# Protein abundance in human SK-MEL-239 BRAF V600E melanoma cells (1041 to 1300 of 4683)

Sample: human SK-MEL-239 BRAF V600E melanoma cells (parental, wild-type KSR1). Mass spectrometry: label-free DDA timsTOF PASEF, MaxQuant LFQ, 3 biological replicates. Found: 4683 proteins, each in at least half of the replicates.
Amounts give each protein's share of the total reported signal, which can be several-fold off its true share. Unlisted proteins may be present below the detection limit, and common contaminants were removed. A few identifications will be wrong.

MRPS35 (Small ribosomal subunit protein mS35): 0.018%; KIF4A (Chromosome-associated kinesin KIF4A): 0.018%; FXR1 (RNA-binding protein FXR1): 0.018%; RNPEP (Aminopeptidase B): 0.018%; GCN1 (Stalled ribosome sensor GCN1): 0.018%; NUP155 (Nuclear pore complex protein Nup155): 0.018%; RAB6A (Ras-related protein Rab-6A): 0.018%; IDH2 (Isocitrate dehydrogenase [NADP], mitochondrial): 0.018%; TXNDC12 (Thioredoxin domain-containing protein 12): 0.018%; GNL3 (Guanine nucleotide-binding protein-like 3): 0.018%; DLG1 (Disks large homolog 1): 0.018%; SNW1 (SNW domain-containing protein 1): 0.018%; NDUFB9 (NADH dehydrogenase [ubiquinone] 1 beta subcomplex subunit 9): 0.018%; MANF (Mesencephalic astrocyte-derived neurotrophic factor): 0.018%; VDAC3 (Non-selective voltage-gated ion channel VDAC3): 0.018%; CLASP1 (CLIP-associating protein 1): 0.018%; RAP1B/RAP1BL (Ras-related protein Rap-1b): 0.018%; CIAPIN1 (Anamorsin): 0.018%; EIF5 (Eukaryotic translation initiation factor 5): 0.017%; TIPRL (TIP41-like protein): 0.017%; THBD (Thrombomodulin): 0.017%; UPF1 (Regulator of nonsense transcripts 1): 0.017%; SDCBP (Syntenin-1): 0.017%.
UGP2 (UTP--glucose-1-phosphate uridylyltransferase): 0.017%; DDX6 (Probable ATP-dependent RNA helicase DDX6): 0.017%; C11orf98 (Uncharacterized protein C11orf98): 0.017%; BSG (Basigin): 0.017%; GLRX3 (Glutaredoxin-3): 0.017%; NDUFS5 (NADH dehydrogenase [ubiquinone] iron-sulfur protein 5): 0.017%; EDC4 (Enhancer of mRNA-decapping protein 4): 0.017%; AP1M1 (AP-1 complex subunit mu-1): 0.017%; TMED9 (Transmembrane emp24 domain-containing protein 9): 0.017%; PROSER2 (Proline and serine-rich protein 2): 0.017%; VPS29 (Vacuolar protein sorting-associated protein 29): 0.017%; NDUFV1 (NADH dehydrogenase [ubiquinone] flavoprotein 1, mitochondrial): 0.017%; SRSF11 (Serine/arginine-rich splicing factor 11): 0.017%; MCM6 (DNA replication licensing factor MCM6): 0.017%; PFDN2 (Prefoldin subunit 2): 0.017%; NPLOC4 (Nuclear protein localization protein 4 homolog): 0.017%; PFN2 (Profilin-2): 0.017%; TMA7 (Translation machinery-associated protein 7): 0.017%; PDLIM3 (PDZ and LIM domain protein 3): 0.017%; WBP11 (WW domain-binding protein 11): 0.017%; AP3D1 (AP-3 complex subunit delta-1): 0.017%; CHTF18 (Chromosome transmission fidelity protein 18 homolog): 0.017%; EBNA1BP2 (Probable rRNA-processing protein EBP2): 0.017%.
BUB3 (Mitotic checkpoint protein BUB3): 0.017%; EP300 (Histone acetyltransferase p300): 0.017%; CRYZ (Quinone oxidoreductase): 0.017%; SMARCC1 (SWI/SNF complex subunit SMARCC1): 0.017%; FAM107B (Protein FAM107B): 0.017%; PSMD8 (26S proteasome non-ATPase regulatory subunit 8): 0.017%; TECR (Very-long-chain enoyl-CoA reductase): 0.017%; SLC1A4 (Neutral amino acid transporter A): 0.017%; RBM4 (RNA-binding protein 4): 0.017%; COG5 (Conserved oligomeric Golgi complex subunit 5): 0.017%; CTSA (Lysosomal protective protein): 0.017%; EFHD2 (EF-hand domain-containing protein D2): 0.017%; FERMT2 (Fermitin family homolog 2): 0.017%; RAD23A (UV excision repair protein RAD23 homolog A): 0.017%; RANBP3 (Ran-binding protein 3): 0.017%; SYAP1 (Synapse-associated protein 1): 0.017%; PRMT1 (Protein arginine N-methyltransferase 1): 0.017%; FUBP1 (Far upstream element-binding protein 1): 0.017%; TOP2B (DNA topoisomerase 2-beta): 0.017%; ARF4 (ADP-ribosylation factor 4): 0.017%; MPST (3-mercaptopyruvate sulfurtransferase): 0.017%; GSPT1 (Eukaryotic peptide chain release factor GTP-binding subunit ERF3A): 0.017%; ATG3 (Ubiquitin-like-conjugating enzyme ATG3): 0.017%.
TOMM40 (Mitochondrial import receptor subunit TOM40 homolog): 0.017%; MYO1B (Unconventional myosin-Ib): 0.017%; CRKL (Crk-like protein): 0.017%; FLOT1 (Flotillin-1): 0.017%; USO1 (General vesicular transport factor p115): 0.017%; MASTL (Serine/threonine-protein kinase greatwall): 0.017%; RAE1 (mRNA export factor RAE1): 0.017%; KGD4 (Alpha-ketoglutarate dehydrogenase component 4): 0.017%; HDGFL2 (Hepatoma-derived growth factor-related protein 2): 0.017%; STAT1 (Signal transducer and activator of transcription 1-alpha/beta): 0.017%; CHD1 (Chromodomain-helicase-DNA-binding protein 1): 0.017%; SERPINH1 (Serpin H1): 0.017%; TWF1 (Twinfilin-1): 0.017%; AK1 (Adenylate kinase isoenzyme 1): 0.017%; AIP (AH receptor-interacting protein): 0.017%; EIF3J (Eukaryotic translation initiation factor 3 subunit J): 0.017%; DYNC1LI2 (Cytoplasmic dynein 1 light intermediate chain 2): 0.017%; GAR1 (H/ACA ribonucleoprotein complex subunit 1): 0.017%; COPS3 (COP9 signalosome complex subunit 3): 0.016%; ABCE1 (ATP-binding cassette sub-family E member 1): 0.016%; MAVS (Mitochondrial antiviral-signaling protein): 0.016%; GATD3 (Glutamine amidotransferase-like class 1 domain-containing protein 3, mitochondrial): 0.016%; SEC23A (Protein transport protein Sec23A): 0.016%.
CCAR2 (Cell cycle and apoptosis regulator protein 2): 0.016%; SUPT6H (Transcription elongation factor SPT6): 0.016%; DNM1L (Dynamin-1-like protein): 0.016%; SEPHS1 (Selenide, water dikinase 1): 0.016%; APRT (Adenine phosphoribosyltransferase): 0.016%; TOMM70 (Mitochondrial import receptor subunit TOM70): 0.016%; ATP5IF1 (ATPase inhibitor, mitochondrial): 0.016%; NOP2 (28S rRNA (cytosine(4447)-C(5))-methyltransferase): 0.016%; PREP (Prolyl endopeptidase): 0.016%; RPA1 (Replication protein A 70 kDa DNA-binding subunit): 0.016%; KRR1 (KRR1 small subunit processome component homolog): 0.016%; ITPR3 (Inositol 1,4,5-trisphosphate-gated calcium channel ITPR3): 0.016%; RPL36AL (Ribosomal protein eL42-like): 0.016%; MRRF (Ribosome-recycling factor, mitochondrial): 0.016%; BZW1 (eIF5-mimic protein 2): 0.016%; HDHD5 (Haloacid dehalogenase-like hydrolase domain-containing 5): 0.016%; BCCIP (BRCA2 and CDKN1A-interacting protein): 0.016%; FUBP3 (Far upstream element-binding protein 3): 0.016%; NCOR1 (Nuclear receptor corepressor 1): 0.016%; SRRT (Serrate RNA effector molecule homolog): 0.016%; ILVBL (2-hydroxyacyl-CoA lyase 2): 0.016%; IDH3G (Isocitrate dehydrogenase [NAD] subunit gamma, mitochondrial): 0.016%; SCARB2 (Lysosome membrane protein 2): 0.016%.
PON2 (Serum paraoxonase/arylesterase 2): 0.016%; SELENOO (Protein adenylyltransferase SelO, mitochondrial): 0.016%; WDR43 (WD repeat-containing protein 43): 0.016%; PTRH2 (Peptidyl-tRNA hydrolase 2, mitochondrial): 0.016%; SRSF4 (Serine/arginine-rich splicing factor 4): 0.016%; MAP1B (Microtubule-associated protein 1B): 0.016%; KPNA6 (Importin subunit alpha-7): 0.016%; HPRT1 (Hypoxanthine-guanine phosphoribosyltransferase): 0.016%; PRPF31 (U4/U6 small nuclear ribonucleoprotein Prp31): 0.016%; TRNT1 (CCA tRNA nucleotidyltransferase 1, mitochondrial): 0.016%; PGLS (6-phosphogluconolactonase): 0.016%; CNN2 (Calponin-2): 0.016%; ALDH9A1 (4-trimethylaminobutyraldehyde dehydrogenase): 0.016%; P4HA1 (Prolyl 4-hydroxylase subunit alpha-1): 0.016%; CNPY2 (Protein canopy homolog 2): 0.016%; ESYT1 (Extended synaptotagmin-1): 0.016%; TRMT10C (tRNA methyltransferase 10 homolog C): 0.016%; PDCD6 (Programmed cell death protein 6): 0.016%; FOXRED1 (FAD-dependent oxidoreductase domain-containing protein 1): 0.016%; SUCLG2 (Succinate--CoA ligase [GDP-forming] subunit beta, mitochondrial): 0.016%; TCEA1 (Transcription elongation factor A protein 1): 0.016%; COPZ1 (Coatomer subunit zeta-1): 0.016%; CLTB (Clathrin light chain B): 0.016%.
LNPK (Endoplasmic reticulum junction formation protein lunapark): 0.016%; ADRM1 (Proteasomal ubiquitin receptor ADRM1): 0.016%; PRPS1 (Ribose-phosphate pyrophosphokinase 1): 0.016%; EPS15 (Epidermal growth factor receptor substrate 15): 0.016%; CSTB (Cystatin-B): 0.016%; LUC7L3 (Luc7-like protein 3): 0.016%; DDX19A (ATP-dependent RNA helicase DDX19A): 0.015%; GTF2F1 (General transcription factor IIF subunit 1): 0.015%; HYPK (Huntingtin-interacting protein K): 0.015%; PNP (Purine nucleoside phosphorylase): 0.015%; CDC5L (Cell division cycle 5-like protein): 0.015%; COPS2 (COP9 signalosome complex subunit 2): 0.015%; SUPT5H (Transcription elongation factor SPT5): 0.015%; SEC61G (Protein transport protein Sec61 subunit gamma): 0.015%, found in 2 of 3; PDCL3 (Phosducin-like protein 3): 0.015%; H2AC21 (Histone H2A type 2-B): 0.015%; ACSL4 (Long-chain-fatty-acid--CoA ligase 4): 0.015%; TIMM50 (Mitochondrial import inner membrane translocase subunit TIM50): 0.015%; NAPG (Gamma-soluble NSF attachment protein): 0.015%; PPP2R5D (Serine/threonine-protein phosphatase 2A 56 kDa regulatory subunit delta isoform): 0.015%; ILK (Scaffold protein ILK): 0.015%; RCN2 (Reticulocalbin-2): 0.015%; CSTF2 (Cleavage stimulation factor subunit 2): 0.015%.
PDAP1 (28 kDa heat- and acid-stable phosphoprotein): 0.015%; PPP2CA (Serine/threonine-protein phosphatase 2A catalytic subunit alpha isoform): 0.015%; DNASE2 (Deoxyribonuclease-2-alpha): 0.015%; EIF4G2 (Eukaryotic translation initiation factor 4 gamma 2): 0.015%; KPNA4 (Importin subunit alpha-3): 0.015%; HSD17B12 (Very-long-chain 3-oxoacyl-CoA reductase): 0.015%; SRP72 (Signal recognition particle subunit SRP72): 0.015%; PRRC1 (Protein PRRC1): 0.015%; CCDC47 (PAT complex subunit CCDC47): 0.015%; SNX2 (Sorting nexin-2): 0.015%; HCFC1 (Host cell factor 1): 0.015%; FAH (Fumarylacetoacetase): 0.015%; PPME1 (Protein phosphatase methylesterase 1): 0.015%; DDOST (Dolichyl-diphosphooligosaccharide--protein glycosyltransferase 48 kDa subunit): 0.015%; CHORDC1 (Cysteine and histidine-rich domain-containing protein 1): 0.015%; RBM10 (RNA-binding protein 10): 0.015%; PAPSS1 (Bifunctional 3'-phosphoadenosine 5'-phosphosulfate synthase 1): 0.015%; NAPA (Alpha-soluble NSF attachment protein): 0.015%; NOLC1 (Nucleolar and coiled-body phosphoprotein 1): 0.015%; ETFB (Electron transfer flavoprotein subunit beta): 0.015%; UBE2I (SUMO-conjugating enzyme UBC9): 0.015%; SRRM2 (Serine/arginine repetitive matrix protein 2): 0.015%; MOB1A/MOB1B (MOB kinase activator 1A): 0.015%.
EMD (Emerin): 0.015%; NDRG3 (Protein NDRG3): 0.015%; GRB2 (Growth factor receptor-bound protein 2): 0.015%; DAPK3 (Death-associated protein kinase 3): 0.015%; PRPF4 (U4/U6 small nuclear ribonucleoprotein Prp4): 0.015%; LIG1 (DNA ligase 1): 0.015%; FARSB (Phenylalanine--tRNA ligase beta subunit): 0.015%; ALAD (Delta-aminolevulinic acid dehydratase): 0.015%; UBQLN1 (Ubiquilin-1): 0.015%; ARMC1 (Armadillo repeat-containing protein 1): 0.015%; AP2B1 (AP-2 complex subunit beta): 0.015%; CHERP (Calcium homeostasis endoplasmic reticulum protein): 0.015%; TXNDC9 (Thioredoxin domain-containing protein 9): 0.015%; IPO4 (Importin-4): 0.015%; RHEB (GTP-binding protein Rheb): 0.015%; SH3GLB1 (Endophilin-B1): 0.015%; PPAN (Suppressor of SWI4 1 homolog): 0.015%; SDHA (Succinate dehydrogenase [ubiquinone] flavoprotein subunit, mitochondrial): 0.015%; OTUD7B (OTU domain-containing protein 7B): 0.015%; TPP1 (Tripeptidyl-peptidase 1): 0.015%; VMP1 (Vacuole membrane protein 1): 0.015%; OCIAD1 (OCIA domain-containing protein 1): 0.015%; POLR1C (DNA-directed RNA polymerases I and III subunit RPAC1): 0.015%.
NDUFAB1 (Acyl carrier protein, mitochondrial): 0.015%; RO60 (RNA-binding protein RO60): 0.015%; MCTS1 (Malignant T-cell-amplified sequence 1): 0.015%; PMPCB (Mitochondrial-processing peptidase subunit beta): 0.014%; EIF3K (Eukaryotic translation initiation factor 3 subunit K): 0.014%; NIT2 (Omega-amidase NIT2): 0.014%; CLUH (Clustered mitochondria protein homolog): 0.014%; PDS5B (Sister chromatid cohesion protein PDS5 homolog B): 0.014%; RAB18 (Ras-related protein Rab-18): 0.014%; RGS10 (Regulator of G-protein signaling 10): 0.014%; GGCT (Gamma-glutamylcyclotransferase): 0.014%; PTPN1 (Tyrosine-protein phosphatase non-receptor type 1): 0.014%; MYOF (Myoferlin): 0.014%; ERLIN1 (Erlin-1): 0.014%; CHMP5 (Charged multivesicular body protein 5): 0.014%; DLST (Dihydrolipoyllysine-residue succinyltransferase component of 2-oxoglutarate dehydrogenase complex, mitochondrial): 0.014%; TWF2 (Twinfilin-2): 0.014%; PSME2 (Proteasome activator complex subunit 2): 0.014%; UBE2D3/UBE2D2 (Ubiquitin-conjugating enzyme E2 D3): 0.014%; PRPF40A (Pre-mRNA-processing factor 40 homolog A): 0.014%; LARP1 (La-related protein 1): 0.014%; RANBP2 (E3 SUMO-protein ligase RanBP2): 0.014%; MRPL45 (Large ribosomal subunit protein mL45): 0.014%.
HSPA14 (Heat shock 70 kDa protein 14): 0.014%; UQCRH (Cytochrome b-c1 complex subunit 6, mitochondrial): 0.014%; CHMP4B (Charged multivesicular body protein 4b): 0.014%; GALK1 (Galactokinase): 0.014%; TBRG4 (FAST kinase domain-containing protein 4): 0.014%; NAA15 (N-alpha-acetyltransferase 15, NatA auxiliary subunit): 0.014%; GALNT2 (Polypeptide N-acetylgalactosaminyltransferase 2): 0.014%; NUP62 (Nuclear pore glycoprotein p62): 0.014%; FAHD1 (Oxaloacetate tautomerase FAHD1, mitochondrial): 0.014%; SRSF6 (Serine/arginine-rich splicing factor 6): 0.014%; GNAI3 (Guanine nucleotide-binding protein G(i) subunit alpha-3): 0.014%; PALM2AKAP2 (PALM2-AKAP2 fusion protein): 0.014%; H1-10 (Histone H1.10): 0.014%; UTP4 (U3 small nucleolar RNA-associated protein 4 homolog): 0.014%; NMT1 (Glycylpeptide N-tetradecanoyltransferase 1): 0.014%; BOLA2 (BolA-like protein 2): 0.014%; EPB41L2 (Band 4.1-like protein 2): 0.014%; PSMD10 (26S proteasome non-ATPase regulatory subunit 10): 0.014%; RFC3 (Replication factor C subunit 3): 0.014%; PDHA1 (Pyruvate dehydrogenase E1 component subunit alpha, somatic form, mitochondrial): 0.014%; RPL7L1 (Ribosomal protein uL30-like): 0.014%; PFKL (ATP-dependent 6-phosphofructokinase, liver type): 0.014%; EIF2B2 (Translation initiation factor eIF2B subunit beta): 0.014%.
GRSF1 (G-rich sequence factor 1): 0.014%; SPAG9 (C-Jun-amino-terminal kinase-interacting protein 4): 0.014%; FARSA (Phenylalanine--tRNA ligase alpha subunit): 0.014%; SNRNP40 (U5 small nuclear ribonucleoprotein 40 kDa protein): 0.014%; FAM50A (Protein FAM50A): 0.014%; CARM1 (Histone-arginine methyltransferase CARM1): 0.014%; SARS1 (Serine--tRNA ligase, cytoplasmic): 0.014%.